Lipids of mouse resident peritoneal macrophages, positive-ion mode

Resident macrophages were collected from the mouse peritoneal cavity, pelleted and snap-frozen, and their lipids were extracted and measured by reversed-phase liquid chromatography–mass spectrometry in positive-ion mode. Positive mode favours choline-containing lipids such as phosphatidylcholines and sphingomyelins, along with neutral lipids like triglycerides.

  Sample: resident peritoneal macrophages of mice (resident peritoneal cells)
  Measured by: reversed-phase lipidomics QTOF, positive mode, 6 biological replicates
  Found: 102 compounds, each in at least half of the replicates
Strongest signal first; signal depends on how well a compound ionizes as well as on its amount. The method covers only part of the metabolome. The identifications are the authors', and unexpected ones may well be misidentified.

| rank | name |
| --- | --- |
| 1 | SM 34:1;O2 |
| 2 | PC 32:0 |
| 3 | PC 36:4 |
| 4 | PC 34:1 |
| 5 | PC 34:2 |
| 6 | PC P-38:4 or PC O-38:5 |
| 7 | PC 36:2 |
| 8 | PC P-36:3 or PC O-36:4 |
| 9 | SM 42:2;O2 |
| 10 | PE P-36:4 or PE O-36:5 |
| 11 | PC 38:5 |
| 12 | PC 38:6 |
| 13 | PC 36:1 |
| 14 | PC 36:3 |
| 15 | PE P-38:4 or PE O-38:5 |
| 16 | PC 34:0 |
| 17 | PC 38:3 |
| 18 | PC P-34:0 or PC O-34:1 |
| 19 | PC 30:0 |
| 20 | PC P-36:4 or PC O-36:5 |
| 21 | PC 40:6 |
| 22 | SM 42:3;O2 |
| 23 | PC 40:4 |
| 24 | PC O-32:0 |
| 25 | PE O-38:6 |
| 26 | PC 32:1 |
| 27 | PC 40:5 |
| 28 | PC P-38:3 or PC O-38:4 |
| 29 | PC 40:7 |
| 30 | TG 52:3 |
| 31 | SM 42:1;O2 |
| 32 | PE O-38:5 |
| 33 | TG 52:4 |
| 34 | PC O-34:2 |
| 35 | PC 38:2 |
| 36 | PC P-40:4 or PC O-40:5 |
| 37 | Cer 42:2;O2 |
| 38 | Cholesterol |
| 39 | SM 40:1;O2 |
| 40 | LPC 18:0 |
| 41 | TG 50:1 |
| 42 | SM 36:1;O2 |
| 43 | SM 34:2;O2 |
| 44 | LPC 16:0 |
| 45 | SM 33:1;O2 |
| 46 | PC 40:8 |
| 47 | TG 54:6 |
| 48 | PC 31:0 |
| 49 | PC P-36:1 or PC O-36:2 |
| 50 | PE 38:6 |
| 51 | TG 48:0 |
| 52 | TG 50:2 |
| 53 | TG 52:2 |
| 54 | PC 33:0 |
| 55 | GlcCer 42:2 |
| 56 | PC O-34:0 |
| 57 | TG 50:0 |
| 58 | SM 41:1;O2 |
| 59 | PC 35:1 |
| 60 | PE O-40:6 or PE P-40:5 |
| 61 | GlcCer 42:1;O2 |
| 62 | TG 54:4 |
| 63 | TG 54:2 |
| 64 | TG 58:2 |
| 65 | Cer 42:1;O2 |
| 66 | TG 52:1 |
| 67 | TG 56:2 |
| 68 | PC P-40:3 or PC O-40:4 |
| 69 | SM 38:1;O2 |
| 70 | PC 33:1 |
| 71 | SM 41:2;O2 |
| 72 | PC 36:5 |
| 73 | PC 34:3 |
| 74 | TG 54:3 |
| 75 | TG 48:1 |
| 76 | GlcCer 40:1;O2 |
| 77 | PC 38:4 |
| 78 | PC 42:6 |
| 79 | TG 58:1 |
| 80 | TG 46:0 |
| 81 | PC 42:5 |
| 82 | PC 42:7 |
| 83 | TG 58:4 |
| 84 | PC P-42:4 or PC O-42:5 |
| 85 | Cer 40:1;O2 |
| 86 | TG 56:1 |
| 87 | PC 34:4 |
| 88 | SM 32:1;O2 |
| 89 | TG 56:4 |
| 90 | TG 48:2 |
| 91 | LacCer 18:1;O2/16:0 |
| 92 | Cer 18:1;O2/23:0 |
| 93 | LPC 18:1 |
| 94 | TG 60:2 |
| 95 | TG 56:6 |
| 96 | PC P-42:5 or PC O-42:6 |
| 97 | TG 56:5 |
| 98 | TG 58:8 |
| 99 | TG 54:1 |
| 100 | TG 58:6 |
| 101 | TG 52:0 |
| 102 | SM 39:1;O2 |

Sphingomyelin 34:1 and saturated or polyunsaturated phosphatidylcholines such as PC 32:0 and PC 36:4 lead the list, as expected for mammalian cell membranes. Ether-linked and plasmalogen PC and PE species are prominent, and macrophages are known to be rich in these. Peritoneal lavage also yields other cell types, so the extract may not come from macrophages alone.